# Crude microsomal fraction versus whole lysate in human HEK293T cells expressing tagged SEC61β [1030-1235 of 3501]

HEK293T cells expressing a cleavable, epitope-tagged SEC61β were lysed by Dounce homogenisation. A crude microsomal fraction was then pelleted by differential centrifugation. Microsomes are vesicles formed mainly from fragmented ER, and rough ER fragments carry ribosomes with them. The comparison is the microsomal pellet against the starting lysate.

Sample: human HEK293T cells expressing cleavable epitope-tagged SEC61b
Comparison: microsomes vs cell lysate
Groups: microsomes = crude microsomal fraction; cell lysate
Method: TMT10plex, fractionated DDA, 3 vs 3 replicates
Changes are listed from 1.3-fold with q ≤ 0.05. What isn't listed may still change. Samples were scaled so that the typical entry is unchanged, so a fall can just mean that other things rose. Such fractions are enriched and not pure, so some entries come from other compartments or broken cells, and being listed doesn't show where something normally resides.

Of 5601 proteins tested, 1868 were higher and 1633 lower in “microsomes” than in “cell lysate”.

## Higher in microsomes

| Gene name | Protein | Factor | Consistent replicates | q |
| --- | --- | --- | --- | --- |
| NAPG | Gamma-soluble NSF attachment protein | 2.4× | 3/3 | 0.0002 |
| FREM2 | FRAS1-related extracellular matrix protein 2 | 2.4× | 3/3 | 0.0008 |
| PRDX4 | Peroxiredoxin-4 | 2.4× | 3/3 | 0.001 |
| NGDN | Neuroguidin | 2.4× | 3/3 | 0.02 |
| NSD2 | Histone-lysine N-methyltransferase NSD2 | 2.4× | 3/3 | 0.003 |
| ZNF267 | Zinc finger protein 267 | 2.4× | 3/3 | 0.003 |
| ZXDC | Zinc finger protein ZXDC | 2.4× | 3/3 | 0.009 |
| ZNF765 | Zinc finger protein 765 | 2.4× | 3/3 | 0.003 |
| CPE | Carboxypeptidase E | 2.4× | 3/3 | 0.0004 |
| SLC66A2 | Solute carrier family 66 member 2 | 2.4× | 3/3 | 0.001 |
| ZNF512 | Zinc finger protein 512 | 2.4× | 3/3 | 0.005 |
| ALG2 | Alpha-1,3/1,6-mannosyltransferase ALG2 | 2.4× | 3/3 | 0.0008 |
| HERPUD2 | Homocysteine-responsive endoplasmic reticulum-resident ubiquitin-like domain member 2 protein | 2.4× | 3/3 | 0.003 |
| PDIA3 | Protein disulfide-isomerase A3 | 2.4× | 3/3 | 0.001 |
| ZNF791 | Zinc finger protein 791 | 2.4× | 3/3 | 0.004 |
| ZNF616 | Zinc finger protein 616 | 2.4× | 3/3 | 0.003 |
| RAB8A | Ras-related protein Rab-8A | 2.4× | 3/3 | 0.004 |
| STEAP3 | Metalloreductase STEAP3 | 2.4× | 3/3 | 0.0006 |
| PDIA6 | Protein disulfide-isomerase A6 | 2.4× | 3/3 | 0.001 |
| HYOU1 | Hypoxia up-regulated protein 1 | 2.4× | 3/3 | 0.002 |
| NOC2L | Nucleolar complex protein 2 homolog | 2.3× | 3/3 | 0.006 |
| CLPTM1L | Lipid scramblase CLPTM1L | 2.3× | 3/3 | 0.005 |
| DNAJB12 | DnaJ homolog subfamily B member 12 | 2.3× | 3/3 | 0.002 |
| TOR1AIP2 | Torsin-1A-interacting protein 2 | 2.3× | 3/3 | 0.003 |
| MBOAT2 | Membrane-bound glycerophospholipid O-acyltransferase 2 | 2.3× | 3/3 | 0.004 |
| RNF170 | E3 ubiquitin-protein ligase RNF170 | 2.3× | 3/3 | 0.002 |
| CLCC1 | Chloride channel CLIC-like protein 1 | 2.3× | 3/3 | 0.002 |
| DESI2 | Deubiquitinase DESI2 | 2.3× | 3/3 | 0.004 |
| RELT | Tumor necrosis factor receptor superfamily member 19L | 2.3× | 3/3 | 0.0004 |
| HNRNPUL2 | Heterogeneous nuclear ribonucleoprotein U-like protein 2 | 2.3× | 3/3 | 0.02 |
| SLC38A2 | Sodium-coupled neutral amino acid symporter 2 | 2.3× | 3/3 | 0.0008 |
| STX18 | Syntaxin-18 | 2.3× | 3/3 | 0.001 |
| CGRRF1 | Cell growth regulator with RING finger domain protein 1 | 2.3× | 3/3 | 0.005 |
| SCFD1 | Sec1 family domain-containing protein 1 | 2.3× | 3/3 | 0.001 |
| SIL1 | Nucleotide exchange factor SIL1 | 2.3× | 3/3 | 0.0006 |
| EIF2AK3 | Eukaryotic translation initiation factor 2-alpha kinase 3 | 2.3× | 3/3 | 0.002 |
| GPAT3 | Glycerol-3-phosphate acyltransferase 3 | 2.3× | 3/3 | 0.001 |
| ZNF548 | Zinc finger protein 548 | 2.3× | 3/3 | 0.002 |
| YIF1A | Protein YIF1A | 2.3× | 3/3 | 0.0003 |
| DPM1 | Dolichol-phosphate mannosyltransferase subunit 1 | 2.3× | 3/3 | 0.006 |
| RAB6D | Ras-related protein Rab-6D | 2.3× | 3/3 | 0.001 |
| GBF1 | Golgi-specific brefeldin A-resistance guanine nucleotide exchange factor 1 | 2.3× | 3/3 | 0.0005 |
| RAB13 | Ras-related protein Rab-13 | 2.3× | 3/3 | 0.001 |
| SULF2 | Extracellular sulfatase Sulf-2 | 2.3× | 3/3 | 0.0004 |
| BCLAF3 | BCLAF1 and THRAP3 family member 3 | 2.3× | 3/3 | 0.002 |
| RBM28 | RNA-binding protein 28 | 2.3× | 3/3 | 0.004 |
| TEX10 | Testis-expressed protein 10 | 2.3× | 3/3 | 0.0009 |
| PURB | Transcriptional regulator protein Pur-beta | 2.3× | 3/3 | 0.001 |
| TYW1 | S-adenosyl-L-methionine-dependent tRNA 4-demethylwyosine synthase TYW1 | 2.3× | 3/3 | 0.004 |
| SPG21 | Maspardin | 2.3× | 3/3 | 0.0002 |
| HMOX2 | Heme oxygenase 2 | 2.3× | 3/3 | 0.005 |
| RNF145 | RING finger protein 145 | 2.3× | 3/3 | 0.001 |
| GREB1 | Protein GREB1 | 2.3× | 3/3 | 0.0006 |
| TMEM38B | Trimeric intracellular cation channel type B | 2.3× | 3/3 | 0.004 |
| SLC35E1 | Solute carrier family 35 member E1 | 2.3× | 3/3 | 0.0003 |
| SF3B2 | Splicing factor 3B subunit 2 | 2.3× | 3/3 | 0.002 |
| BCAP29 | B-cell receptor-associated protein 29 | 2.3× | 3/3 | 0.004 |
| P3H2 | Prolyl 3-hydroxylase 2 | 2.3× | 3/3 | 0.0004 |
| RAB7A | Ras-related protein Rab-7a | 2.3× | 3/3 | 0.002 |
| TSPAN10 | Tetraspanin-10 | 2.3× | 3/3 | 0.001 |
| NOS1AP | Carboxyl-terminal PDZ ligand of neuronal nitric oxide synthase protein | 2.3× | 3/3 | 0.0005 |
| GET1 | Guided entry of tail-anchored proteins factor 1 | 2.3× | 3/3 | 0.004 |
| USE1 | Vesicle transport protein USE1 | 2.3× | 3/3 | 0.002 |
| CCDC47 | PAT complex subunit CCDC47 | 2.3× | 3/3 | 0.003 |
| GOLGA5 | Golgin subfamily A member 5 | 2.3× | 3/3 | 0.002 |
| AIG1 | Androgen-induced gene 1 protein | 2.3× | 3/3 | 0.004 |
| NOMO3 | BOS complex subunit NOMO3 | 2.3× | 3/3 | 0.003 |
| SERPINH1 | Serpin H1 | 2.3× | 3/3 | 0.0008 |
| CANX | Calnexin | 2.3× | 3/3 | 0.005 |
| RAB2B | Ras-related protein Rab-2B | 2.3× | 3/3 | 0.001 |
| TRA2B | Transformer-2 protein homolog beta | 2.3× | 3/3 | 0.002 |
| MIA2 | Melanoma inhibitory activity protein 2 | 2.3× | 3/3 | 0.003 |
| GLYR1 | Cytokine-like nuclear factor N-PAC | 2.3× | 3/3 | 0.003 |
| PDIA4 | Protein disulfide-isomerase A4 | 2.3× | 3/3 | 0.001 |
| ASPM | Abnormal spindle-like microcephaly-associated protein | 2.3× | 3/3 | 0.0004 |
| LIN28B | Protein lin-28 homolog B | 2.3× | 3/3 | 0.0006 |
| PELP1 | Proline-, glutamic acid- and leucine-rich protein 1 | 2.3× | 3/3 | 0.001 |
| PPIE | Peptidyl-prolyl cis-trans isomerase E | 2.3× | 3/3 | 0.002 |
| CD109 | CD109 antigen | 2.3× | 3/3 | 0.0003 |
| BCAP31 | B-cell receptor-associated protein 31 | 2.3× | 3/3 | 0.03 |
| WDR83 | WD repeat domain-containing protein 83 | 2.3× | 3/3 | 0.0008 |
| SNRNP40 | U5 small nuclear ribonucleoprotein 40 kDa protein | 2.3× | 3/3 | 0.002 |
| ABHD12 | Lysophosphatidylserine lipase ABHD12 | 2.3× | 3/3 | 0.003 |
| RPN1 | Dolichyl-diphosphooligosaccharide--protein glycosyltransferase subunit 1 | 2.3× | 3/3 | 0.006 |
| SENP3 | Sentrin-specific protease 3 | 2.3× | 3/3 | 0.001 |
| CBX2 | Chromobox protein homolog 2 | 2.3× | 3/3 | 0.002 |
| BPNT2 | Golgi-resident adenosine 3',5'-bisphosphate 3'-phosphatase | 2.3× | 3/3 | 0.004 |
| BTBD1 | BTB/POZ domain-containing protein 1 | 2.3× | 3/3 | 0.001 |
| TOR1A | Torsin-1A | 2.3× | 3/3 | 0.001 |
| ERO1A | ERO1-like protein alpha | 2.3× | 3/3 | 0.0007 |
| PECR | Peroxisomal trans-2-enoyl-CoA reductase | 2.3× | 3/3 | 0.0006 |
| RAB2A | Ras-related protein Rab-2A | 2.3× | 3/3 | 0.002 |
| CKAP4 | Cytoskeleton-associated protein 4 | 2.3× | 3/3 | 0.002 |
| HNRNPUL1 | Heterogeneous nuclear ribonucleoprotein U-like protein 1 | 2.3× | 3/3 | 0.005 |
| SYVN1 | E3 ubiquitin-protein ligase synoviolin | 2.3× | 3/3 | 0.002 |
| NOP2 | 28S rRNA (cytosine(4447)-C(5))-methyltransferase | 2.3× | 3/3 | 0.002 |
| VPS45 | Vacuolar protein sorting-associated protein 45 | 2.3× | 3/3 | 0.0003 |
| ZNF286A | Zinc finger protein 286A | 2.3× | 3/3 | 0.001 |
| ERLIN1 | Erlin-1 | 2.3× | 3/3 | 0.001 |
| ZNF274 | Neurotrophin receptor-interacting factor homolog | 2.3× | 3/3 | 0.0007 |
| CRNKL1 | Crooked neck-like protein 1 | 2.3× | 3/3 | 0.008 |
| SEC61A2 | Protein transport protein Sec61 subunit alpha isoform 2 | 2.3× | 3/3 | 0.004 |
| NUP42 | Nucleoporin NUP42 | 2.3× | 3/3 | 0.007 |

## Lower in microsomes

| Symbol | Description | Factor | Consistent replicates | q |
| --- | --- | --- | --- | --- |
| ARFGAP2 | ADP-ribosylation factor GTPase-activating protein 2 | 1.9× | 3/3 | 0.001 |
| IWS1 | Protein IWS1 homolog | 1.9× | 3/3 | 0.001 |
| MRPS22 | Small ribosomal subunit protein mS22 | 1.9× | 3/3 | 0.004 |
| SRRT | Serrate RNA effector molecule homolog | 1.9× | 3/3 | 0.003 |
| ORC5 | Origin recognition complex subunit 5 | 1.9× | 3/3 | 0.001 |
| MRPS17 | Small ribosomal subunit protein uS17m | 1.9× | 3/3 | 0.005 |
| MRPL1 | Large ribosomal subunit protein uL1m | 1.9× | 3/3 | 0.002 |
| NRDE2 | Nuclear exosome regulator NRDE2 | 1.9× | 3/3 | 0.002 |
| NDUFA4 | Cytochrome c oxidase subunit NDUFA4 | 1.9× | 3/3 | 0.004 |
| MTMR3 | Phosphatidylinositol-3,5-bisphosphate 3-phosphatase MTMR3 | 1.9× | 3/3 | 0.0008 |
| ADNP | Activity-dependent neuroprotector homeobox protein | 1.9× | 3/3 | 0.003 |
| YAP1 | Transcriptional coactivator YAP1 | 1.9× | 3/3 | 0.002 |
| RFC3 | Replication factor C subunit 3 | 1.9× | 3/3 | 0.0006 |
| SCAF4 | SR-related and CTD-associated factor 4 | 1.9× | 3/3 | 0.002 |
| PBDC1 | Protein PBDC1 | 1.9× | 3/3 | 0.002 |
| PPP4R2 | Serine/threonine-protein phosphatase 4 regulatory subunit 2 | 1.9× | 3/3 | 0.002 |
| NSFL1C | NSFL1 cofactor p47 | 1.9× | 3/3 | 0.003 |
| OTUB1 | Ubiquitin thioesterase OTUB1 | 1.9× | 3/3 | 0.002 |
| AFF1 | AF4/FMR2 family member 1 | 1.9× | 3/3 | 0.01 |
| SMC6 | Structural maintenance of chromosomes protein 6 | 1.9× | 3/3 | 0.002 |
| HSP90AB3P | Putative heat shock protein HSP 90-beta-3 | 1.9× | 3/3 | 0.008 |
| CHD1 | Chromodomain-helicase-DNA-binding protein 1 | 1.9× | 3/3 | 0.03 |
| PAF1 | RNA polymerase II-associated factor 1 homolog | 1.9× | 3/3 | 0.0009 |
| ARIH2 | E3 ubiquitin-protein ligase ARIH2 | 1.9× | 3/3 | 0.004 |
| FCHSD2 | F-BAR and double SH3 domains protein 2 | 1.9× | 3/3 | 0.002 |
| NFATC3 | Nuclear factor of activated T-cells, cytoplasmic 3 | 1.9× | 3/3 | 0.0007 |
| AS3MT | Arsenite methyltransferase | 1.9× | 3/3 | 0.01 |
| ST13 | Hsc70-interacting protein | 1.9× | 3/3 | 0.008 |
| ALDH7A1 | Alpha-aminoadipic semialdehyde dehydrogenase | 1.9× | 3/3 | 0.001 |
| LRP2 | Low-density lipoprotein receptor-related protein 2 | 1.9× | 3/3 | 0.008 |
| SIRT2 | NAD-dependent protein deacetylase sirtuin-2 | 1.9× | 3/3 | 0.001 |
| FER | Tyrosine-protein kinase Fer | 1.9× | 3/3 | 0.004 |
| MRPS35 | Small ribosomal subunit protein mS35 | 1.9× | 3/3 | 0.001 |
| HAX1 | HCLS1-associated protein X-1 | 1.9× | 3/3 | 0.002 |
| AIP | AH receptor-interacting protein | 1.9× | 3/3 | 0.003 |
| KDM5B | Lysine-specific demethylase 5B | 1.9× | 3/3 | 0.006 |
| ALDH9A1 | 4-trimethylaminobutyraldehyde dehydrogenase | 1.9× | 3/3 | 0.001 |
| REL | Proto-oncogene c-Rel | 1.9× | 3/3 | 0.0006 |
| ADPRS | ADP-ribosylhydrolase ARH3 | 1.8× | 3/3 | 0.002 |
| RBM33 | RNA-binding protein 33 | 1.8× | 3/3 | 0.0006 |
| NT5DC1 | 5'-nucleotidase domain-containing protein 1 | 1.8× | 3/3 | 0.007 |
| MTIF3 | Translation initiation factor IF-3, mitochondrial | 1.8× | 3/3 | 0.005 |
| FKBP4 | Peptidyl-prolyl cis-trans isomerase FKBP4 | 1.8× | 3/3 | 0.007 |
| ACTN1 | Alpha-actinin-1 | 1.8× | 3/3 | 0.004 |
| NAA10 | N-alpha-acetyltransferase 10 | 1.8× | 3/3 | 0.01 |
| NPLOC4 | Nuclear protein localization protein 4 homolog | 1.8× | 3/3 | 0.0007 |
| CAND2 | Cullin-associated NEDD8-dissociated protein 2 | 1.8× | 3/3 | 0.002 |
| GTF2E1 | General transcription factor IIE subunit 1 | 1.8× | 3/3 | 0.006 |
| PSAT1 | Phosphoserine aminotransferase | 1.8× | 3/3 | 0.02 |
| TRUB1 | Pseudouridylate synthase TRUB1 | 1.8× | 3/3 | 0.0006 |
| ZC3HC1 | Zinc finger C3HC-type protein 1 | 1.8× | 3/3 | 0.003 |
| IAH1 | Isoamyl acetate-hydrolyzing esterase 1 homolog | 1.8× | 3/3 | 0.02 |
| PHF3 | PHD finger protein 3 | 1.8× | 3/3 | 0.01 |
| BLVRA | Biliverdin reductase A | 1.8× | 3/3 | 0.01 |
| MRPL23 | Large ribosomal subunit protein uL23m | 1.8× | 3/3 | 0.003 |
| OXCT1 | Succinyl-CoA:3-ketoacid coenzyme A transferase 1, mitochondrial | 1.8× | 3/3 | 0.001 |
| FAM76B | Protein FAM76B | 1.8× | 3/3 | 0.002 |
| HDHD5 | Haloacid dehalogenase-like hydrolase domain-containing 5 | 1.8× | 3/3 | 0.002 |
| PPME1 | Protein phosphatase methylesterase 1 | 1.8× | 3/3 | 0.002 |
| AFG3L2 | Mitochondrial inner membrane m-AAA protease component AFG3L2 | 1.8× | 3/3 | 0.003 |
| CLIC1 | Chloride intracellular channel protein 1 | 1.8× | 3/3 | 0.009 |
| RB1 | Retinoblastoma-associated protein | 1.8× | 3/3 | 0.001 |
| KMT2D | Histone-lysine N-methyltransferase 2D | 1.8× | 3/3 | 0.001 |
| ATG5 | Autophagy protein 5 | 1.8× | 3/3 | 0.003 |
| MRS2 | Magnesium transporter MRS2 homolog, mitochondrial | 1.8× | 3/3 | 0.005 |
| TLK1 | Serine/threonine-protein kinase tousled-like 1 | 1.8× | 3/3 | 0.0008 |
| NANS | N-acetylneuraminate-9-phosphate synthase | 1.8× | 3/3 | 0.005 |
| GINS2 | DNA replication complex GINS protein PSF2 | 1.8× | 3/3 | 0.003 |
| ENSA | Alpha-endosulfine | 1.8× | 3/3 | 0.03 |
| RABGGTA | Geranylgeranyl transferase type-2 subunit alpha | 1.8× | 3/3 | 0.005 |
| MRPS10 | Small ribosomal subunit protein uS10m | 1.8× | 3/3 | 0.005 |
| PACSIN2 | Protein kinase C and casein kinase substrate in neurons protein 2 | 1.8× | 3/3 | 0.005 |
| DDX11L8 | Putative ATP-dependent DNA helicase DDX11-like protein 8 | 1.8× | 3/3 | 0.001 |
| CKB | Creatine kinase B-type | 1.8× | 3/3 | 0.01 |
| TBC1D13 | TBC1 domain family member 13 | 1.8× | 3/3 | 0.02 |
| RELA | Transcription factor p65 | 1.8× | 3/3 | 0.0009 |
| UBAP2L | Ubiquitin-associated protein 2-like | 1.8× | 3/3 | 0.008 |
| FDPS | Farnesyl pyrophosphate synthase | 1.8× | 3/3 | 0.004 |
| ZBTB10 | Zinc finger and BTB domain-containing protein 10 | 1.8× | 3/3 | 0.002 |
| MCUB | Calcium uniporter regulatory subunit MCUb, mitochondrial | 1.8× | 3/3 | 0.008 |
| CAPN2 | Calpain-2 catalytic subunit | 1.8× | 3/3 | 0.0008 |
| CTBP2 | C-terminal-binding protein 2 | 1.8× | 3/3 | 0.002 |
| PPM1B | Protein phosphatase 1B | 1.8× | 3/3 | 0.003 |
| MRTFB | Myocardin-related transcription factor B | 1.8× | 3/3 | 0.002 |
| UQCRC2 | Cytochrome b-c1 complex subunit 2, mitochondrial | 1.8× | 3/3 | 0.003 |
| TIA1 | Cytotoxic granule associated RNA binding protein TIA1 | 1.8× | 3/3 | 0.003 |
| ADK | Adenosine kinase | 1.8× | 3/3 | 0.02 |
| PPP4R3B | Serine/threonine-protein phosphatase 4 regulatory subunit 3B | 1.8× | 3/3 | 0.002 |
| MPST | 3-mercaptopyruvate sulfurtransferase | 1.8× | 3/3 | 0.0008 |
| ARMH3 | Armadillo-like helical domain-containing protein 3 | 1.8× | 3/3 | 0.001 |
| PDXDC1 | Pyridoxal-dependent decarboxylase domain-containing protein 1 | 1.8× | 3/3 | 0.002 |
| NUP54 | Nucleoporin p54 | 1.8× | 3/3 | 0.01 |
| PIP4K2A | Phosphatidylinositol 5-phosphate 4-kinase type-2 alpha | 1.8× | 3/3 | 0.003 |
| NUDT16 | U8 snoRNA-decapping enzyme | 1.8× | 3/3 | 0.002 |
| ELF2 | ETS-related transcription factor Elf-2 | 1.8× | 3/3 | 0.006 |
| SMAD1 | Mothers against decapentaplegic homolog 1 | 1.8× | 3/3 | 0.0006 |
| TELO2 | Telomere length regulation protein TEL2 homolog | 1.8× | 3/3 | 0.001 |
| RBBP9 | Serine hydrolase RBBP9 | 1.8× | 3/3 | 0.009 |
| CDKN2AIP | CDKN2A-interacting protein | 1.8× | 3/3 | 0.001 |
| PIP4K2B | Phosphatidylinositol 5-phosphate 4-kinase type-2 beta | 1.8× | 3/3 | 0.003 |
| HPF1 | Histone PARylation factor 1 | 1.8× | 3/3 | 0.005 |
| ABCB8 | Mitochondrial potassium channel ATP-binding subunit | 1.8× | 3/3 | 0.006 |
| MRPS30 | Large ribosomal subunit protein mL65 | 1.8× | 3/3 | 0.002 |